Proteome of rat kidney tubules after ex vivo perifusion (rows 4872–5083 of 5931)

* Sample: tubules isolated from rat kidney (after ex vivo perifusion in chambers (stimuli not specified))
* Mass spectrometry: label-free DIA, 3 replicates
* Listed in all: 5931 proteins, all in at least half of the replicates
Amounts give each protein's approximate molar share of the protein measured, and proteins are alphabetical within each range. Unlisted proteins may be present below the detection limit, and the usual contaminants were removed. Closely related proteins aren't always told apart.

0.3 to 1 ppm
Abcc1; Abhd17b; Adra2b; Agap3; Aida; Akap10; Akap9; Angptl2; Ankib1; Arhgap22; Arhgap26; Arhgap31; Arhgap5; Arid1b; Arih2.
Arsl; Ascc3; Ash1l; Atg9a; Atrn; Atxn3; Bcl7b; Bfar; Bltp3a; Bysl; Casp8; Casr; Castor1; Ccdc88a; Ccdc9.
Ccnyl1; Cdc42bpg; Cdk5rap2; Celsr2; Ces1c; Cfh; Clec3b; Clip2; Cmip; Cnksr3; Cnot4; Coch; Col4a6; Col6a5; Cpeb4.
Csf1; Cstf2t; Ctdspl2; Cwc22; Cyp27a1; Cyp4v2; Daam1; Ddx27; Ddx28; Ddx56; Dgkg; Dip2c; Dlgap4; Dock9; Ecscr.
Eed; Eif3m; Eogt; Ep300; Ephb4; F2; Fam114a1l1; Fbxo38; Fbxo4; Fer; Flcn; Fuca2; Ganc; Ghdc; Gimd1.
Glce; Gnl2; Gpat4; Gpatch8; Gpkow; Grk2; Grwd1; Gucy1a2; Hrg; Igbp1; Ildr2; Inf2; Ints9; Irag1; Ireb2.
Irf2bp1; Irf3; Isy1; Kat8; Kif16b; Kifap3; Klc3; Klhl13; Larp4b; Lsm14b; Luc7l; Lyar; Lysmd2; Maged1; Magi1.
Map2; Map3k7; Map4k2; Map4k5; Mcf2l; Mef2d; Mindy3; Mlkl; Morf4l1; Mrpl33; Mt1; Mterf3; Mtnap1; Myo10; Myo9a.
Myorg; Nelfe; Nfat5; Nfib; Nmd3; Npr1; Nudcd1; Osbpl10; P2rx4; P4ha2; Pbrm1; Pbx1; Pcbp3; Pcm1; Pes1.
Phf14; Pi4kb; Plat; Plau; Pnisr; Pogz; Ppm1l; Prmt3; Pros1; Psmd10; Pum2; Rab11fip1; Rab3d; Ralgdsl2; Ranbp9.
Rasa3; Rbck1; Rbm28; Rcn3; Reps2; Rfx1; Rit1; Rnf31; Rpf1; Rpp30; Rtf1; Scarf1; Sesn3; Setd1a; Sh3d19.
Slc15a1; Slc25a19; Slc35e1; Slc4a1ap; Smarcd1; Smarcd3; Snx25; Soat1; Sp1; Spast; Srgap1; Srgap2; Srsf11; Stat2; Stk4.
Synm; Szrd1; Tbc1d5; Tbcc; Tbl3; Terf2ip; Thnsl1; Tmcc3; Tmem79; Tp53bp1; Traf7; Trim2; Trim56; Tstd3; Ubr2.
Ugt8; Usf2; Usp8; Vasn; Vrk1; Vwde; Wdr24; Wdr36; Wipf2; Wnk1; Wrnip1; Wtap; Ylpm1; Ythdc2; Zfand2b.
Zfp638; Zfyve9.